PP_5620 (MAE-28990/MAE-18760-like HEPN domain-containing protein), Pseudomonas putida [A0A140FWH2]

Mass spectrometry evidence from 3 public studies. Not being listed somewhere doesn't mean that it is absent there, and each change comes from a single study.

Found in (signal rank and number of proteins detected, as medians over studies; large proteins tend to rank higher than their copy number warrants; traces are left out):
- cultured cells: no. 1800 of 2600 (3 studies, 1200 to 1900)

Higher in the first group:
- 30 mM NaF vs no NaF in PP_3125 deletion [Pseudomonas putida KT2440 cells in early exponential growth]: 2.7× (n=3)
- 0.2 mM NaF vs no NaF in crcB deletion [Pseudomonas putida KT2440 cells in early exponential growth]: 1.6× (n=3)
- 50 uM PQQ vs DMSO, start-phase culture [Pseudomonas putida KT2440 cells]: 1.5× (n=4)
- acetate vs glucose as sole carbon source [rhamnolipid-producing Pseudomonas putida JAG1 (KT2440 derivative) cells grown in M9 mineral medium]: 2.3× (n=5)